Title: Phenyllactic acid

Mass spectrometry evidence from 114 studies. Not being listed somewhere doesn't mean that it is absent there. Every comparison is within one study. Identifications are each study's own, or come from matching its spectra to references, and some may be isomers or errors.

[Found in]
* blood plasma (Homo sapiens) | 20 studies
* blood serum (Mus musculus) | 11 studies
* blood serum (Homo sapiens) | 9 studies
* feces (Homo sapiens) | 8 studies
* urine (Homo sapiens) | 6 studies
* cecal contents (Mus musculus) | 6 studies
* feces (Mus musculus) | 4 studies
* cultured cells (Escherichia coli) | 3 studies
* left ventricle (Homo sapiens) | 3 studies
* blood plasma (Mus musculus) | 3 studies
* heart (Mus musculus) | 3 studies
* liver (Mus musculus) | 3 studies
* feces (microbial community with Homo sapiens) | 3 studies
* skeletal muscle (Bos taurus) | 2 studies
* cerebrospinal fluid (Homo sapiens) | 2 studies
* right ventricle (Homo sapiens) | 2 studies
* colon contents (Mus musculus) | 2 studies
* right ventricle (Rattus norvegicus) | 2 studies
* cultured cells (Saccharomyces cerevisiae) | 2 studies
* MDCK cells (Canis lupus familiaris) | 1 study
* head (Drosophila melanogaster) | 1 study
* cultured cells (Eggerthella lenta) | 1 study
* biofilm (Escherichia coli) | 1 study
* cultured cells (Fusobacterium nucleatum) | 1 study
* blood serum (Homo sapiens with Plasmodium falciparum) | 1 study
* liver (Homo sapiens) | 1 study
* xenograft tumor (Homo sapiens with Mus musculus) | 1 study
* thyroid (Homo sapiens) | 1 study
* ovarian cancer cells (Homo sapiens) | 1 study
* MIA PaCa-2 cells (Homo sapiens) | 1 study
* HEK293T cells (Homo sapiens) | 1 study
* A-498 cells (Homo sapiens) | 1 study
* UMRC-2 cells (Homo sapiens) | 1 study
* UMRC-6 cells (Homo sapiens) | 1 study
* right atrium (Homo sapiens) | 1 study
* liver (Macaca fascicularis) | 1 study
* blood serum (Macaca fascicularis) | 1 study
* hepatic portal vein serum (Macaca fascicularis) | 1 study
* blood plasma (Macaca mulatta) | 1 study
* feces (Mus musculus with Bacteroides acidifaciens) | 1 study
* feces (Mus musculus with Clostridia) | 1 study
* feces (Mus musculus with Escherichia coli) | 1 study
* cecal contents (Mus musculus with Clostridioides difficile) | 1 study
* lung (Mus musculus) | 1 study
* blood plasma (Mus musculus with Plasmodium chabaudi) | 1 study
* kidney (Mus musculus) | 1 study
* stress erythroid progenitors (Mus musculus) | 1 study
* cecum (Mus musculus with Escherichia coli) | 1 study
* cecum (Mus musculus) | 1 study
* hematopoietic stem and progenitor cells (Mus musculus) | 1 study
* heart ventricle (Mus musculus) | 1 study
* skeletal muscle (Mus musculus) | 1 study
* subcutaneous adipose tissue (Mus musculus) | 1 study
* CD8+ T cells (Mus musculus) | 1 study
* cultured kidney cells (Mus musculus) | 1 study
* colon mucosa (Mus musculus) | 1 study
* stomach contents (Mus musculus) | 1 study
* distal small intestine contents (Mus musculus) | 1 study
* feces (Mus musculus with Limosilactobacillus reuteri) | 1 study
* gastrocnemius muscle (Mus musculus) | 1 study
* edible part (Olea europaea) | 1 study
* rumen fluid (Ovis aries) | 1 study
* fruit (Phoenix dactylifera) | 1 study
* cultured cells (Plasmodium falciparum) | 1 study
* fruit (Prunus armeniaca) | 1 study
* gastrocnemius muscle (Rattus norvegicus) | 1 study
* lung (Rattus norvegicus) | 1 study
* liver (Rattus norvegicus) | 1 study
* brown adipose tissue (Rattus norvegicus) | 1 study
* white adipose tissue (Rattus norvegicus) | 1 study
* kidney (Rattus norvegicus) | 1 study
* heart (Rattus norvegicus) | 1 study
* blood plasma (Rattus norvegicus) | 1 study
* cultured cells (Trypanosoma brucei brucei) | 1 study
* stool culture (microbial community) | 1 study

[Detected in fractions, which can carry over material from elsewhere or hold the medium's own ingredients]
* cultured cells, culture medium (Eggerthella lenta) | 1 study
* cardiac fibroblasts, culture medium (Homo sapiens) | 1 study
* culture medium (Mus musculus) | 1 study

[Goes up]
* febrile malaria in transmission season vs asymptomatic infection at end of dry season, in blood plasma of Malian individuals infected with Plasmodium falciparum: 2.6× (n=12)
* Plasmodium falciparum malaria vs before infection, in serum of children: 2.1× (n=99)
* 24 h fasted vs fed, both saline-treated, in serum of adult male mice: 2.5× (n=4)
* TgLC vs TgL mice after tamoxifen, both fed, in serum of adult mice: 1.9× (n=4)
* TgLC vs TgL mice after tamoxifen, both fasted, in serum of adult mice: 2.9× (n=4)
* STZ plus high-fat diet (STAM) vs control at 4 weeks of age, in serum of male C57BL/6 STAM-model mice at 4 weeks of age: 1.6× (n=5)
* STZ plus high-fat diet (STAM) vs control at 10 weeks of age, in serum of male C57BL/6 STAM-model mice at 10 weeks of age: 2.8× (n=5)
* DSS colitis (1.5% DSS for 5 days) vs control, in cecal contents of C57BL/6 mice: 8.6× (n=5)
* MIPS15 (1 µM, 5 h) vs DMSO, in cultured bloodstream-form Trypanosoma brucei brucei strain 427 cells: 1.7× (n=4)
* DSM 2243 culture vs uninoculated medium, both with 1 mM acetate at 50 h, in culture supernatant of Eggerthella lenta in defined EDM1 medium: 2.4× (n=3)
* AB8n2 culture vs uninoculated medium, both with 1 mM acetate at 50 h, in culture supernatant of Eggerthella lenta in defined EDM1 medium: 3.8× (n=3)
* Valencia culture vs uninoculated medium, both with 1 mM acetate at 50 h, in culture supernatant of Eggerthella lenta in defined EDM1 medium: 2.6× (n=3)
* DSM 2243 culture vs uninoculated medium, both with 10 mM acetate at 50 h, in culture supernatant of Eggerthella lenta in defined EDM1 medium: 3.9× (n=3); this study has 5 more such comparisons
* 4 h methionine removal vs 0 h (methionine-supplemented), in met6 knockout Saccharomyces cerevisiae CEN.PK cells: 6.3× (n=3)
* 15 h methionine removal vs 0 h (methionine-supplemented), in met6 knockout Saccharomyces cerevisiae CEN.PK cells: 6.9× (n=3)
* 4 h after SAM withdrawal vs 0 h, in SAM1 SAM2 double-knockout Saccharomyces cerevisiae cells (CEN.PK): 3× (n=3)
* 6 h after SAM withdrawal vs 0 h, in SAM1 SAM2 double-knockout Saccharomyces cerevisiae cells (CEN.PK): 3.4× (n=3)
* 15 h after SAM withdrawal vs 0 h, in SAM1 SAM2 double-knockout Saccharomyces cerevisiae cells (CEN.PK): 3.5× (n=3)
* 48 h vs 6 h of growth in BHI-R medium, in anaerobic liquid cultures of Eggerthella lenta (cells and medium): 1.6× (n=3)
* Ift88 knockout vs Ift88 rescue, in mouse Ift88-null kidney cells: 3.1× (n=6)
* age 2 months vs birth, in feces of infants and young children: 9.9× (n=40)
* age 6 months vs birth, in feces of infants and young children: 13× (n=40)
* age 24 months vs birth, in feces of infants and young children: 11× (n=40)
* high-cellulose purified diet vs low-fiber purified diet, both with anti-PD-1, in feces of female C57BL/6J mice bearing subcutaneous tumors: 4.3× (n=6)
* high-cellulose purified diet with 1.9% inulin vs low-fiber purified diet, both with anti-PD-1, in feces of female C57BL/6J mice bearing subcutaneous tumors: 4.5× (n=6)
* high-cellulose purified diet with 8% inulin vs low-fiber purified diet, both with anti-PD-1, in feces of female C57BL/6J mice bearing subcutaneous tumors: 6.9× (n=6)
* Altered Schaedler Flora colonization vs germ-free, in feces of adult C57BL/6 mice: 39× (n=7)
* specific-pathogen-free microbiota vs germ-free, in feces of adult C57BL/6 mice: 50× (n=6)
* monocrotaline with vehicle vs control, in right ventricular free wall of adult male rats: 2× (n=10)
* Hürthle cell tumor vs normal thyroid, in oncocytic (Hürthle cell) thyroid tumor tissue from people vs normal thyroid tissue from people: 12× (n=18)

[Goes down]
* 0.25% MgSO4 vs 0.01% MgSO4, in biofilms of Escherichia coli grown for 72 h in CFA medium: 2.4× (n=5)
* stage 2 breast cancer vs healthy controls, in blood plasma of women with breast cancer vs blood plasma of women: 1.5× (n=49)
* stage 3 breast cancer vs healthy controls, in blood plasma of women with breast cancer vs blood plasma of women: 1.5× (n=47)
* day 9 (after antibiotics and bowel purge) vs baseline, on vegan diet, in blood plasma of healthy adult volunteers: 1.8× (n=10)
* high-fat high-sugar diet vs chow diet control, in peripheral blood serum of aged male cynomolgus macaques: 3.1× (n=3)
* 30 h after C. difficile challenge vs before challenge, in cecal content of cefoperazone-treated adult C57BL/6 mice: 2.4× (n=7)
* amoxicillin vs vehicle, in luminal contents of the colon of C57BL/6 mice: 3.1× (n=5)
* amoxicillin vs vehicle, in luminal contents of the distal small intestine of C57BL/6 mice: 14× (n=6)
* Clostridia consortium colonization vs germ-free, in feces of germ-free C57BL/6 mice: 3.1× (n=4)
* week 2 vs week 1 after diagnosis, in stool of people with primary Clostridioides difficile infection: 2.9× (n=46)
* week 4 vs week 1 after diagnosis, in stool of people with primary Clostridioides difficile infection: 5.1× (n=36)
* amoxicillin vs vehicle, in luminal contents of the mid small intestine of C57BL/6 mice: 4.8× (n=6)
* carboplatin-resistant vs parental, in human OVCAR-5 cells: 3.4× (n=3)
* pasture-finished vs grain-finished, in cooked pectoralis profundus muscle of Black Angus cattle: 2.5× (n=18)
* amoxicillin vs vehicle, in luminal contents of the stomach of C57BL/6 mice: 9.7× (n=6)
* SLC1A1 knockout vs non-targeting control guide, in human UMRC-6 clear cell renal carcinoma cells expressing CRISPR guides: 1.8× (n=3)